== jpt2 – Jupiter microtubule associated homolog 2 in Danio rerio [F1Q6E4] ==

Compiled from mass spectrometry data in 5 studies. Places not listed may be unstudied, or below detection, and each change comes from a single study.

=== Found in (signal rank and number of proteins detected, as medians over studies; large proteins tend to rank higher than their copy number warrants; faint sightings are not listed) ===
- PAC2 cells	no. 1000 of 6400 (1 study)
- endothelial cells	no. 590 of 2000 (1 study)
- embryo	no. 1500 of 2700 (2 studies, 900 to 2000)
- ventricle	no. 2300 of 5000 (1 study)
- atrium	no. 2400 of 5300 (1 study)